Title: RPS28, 40S ribosomal protein S28, Felis catus

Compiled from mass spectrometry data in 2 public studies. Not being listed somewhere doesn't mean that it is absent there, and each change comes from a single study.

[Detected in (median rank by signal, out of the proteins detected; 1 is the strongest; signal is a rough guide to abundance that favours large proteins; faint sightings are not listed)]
- oocytes [no. 290 of 3200 (1 study)]
- adipose tissue [no. 150 of 350 (1 study)]
- connective tissue [no. 440 of 1800 (1 study)]
- skeletal muscle [no. 600 of 2100 (1 study)]